== col-80 (Putative cuticle collagen 80), Caenorhabditis elegans ==

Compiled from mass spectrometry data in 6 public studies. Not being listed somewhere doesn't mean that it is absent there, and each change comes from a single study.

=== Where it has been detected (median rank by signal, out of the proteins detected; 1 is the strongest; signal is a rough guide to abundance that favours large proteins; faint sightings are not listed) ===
  whole organism	rank 1900 of 4900 (2 studies, 1800 to 2000)
  whole body	rank 2300 of 5100 (3 studies, 930 to 3000)

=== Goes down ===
  insoluble protein aggregates from Caenorhabditis elegans | day 6 vs day 0, wild type | quantified only in wt D0 (n=3)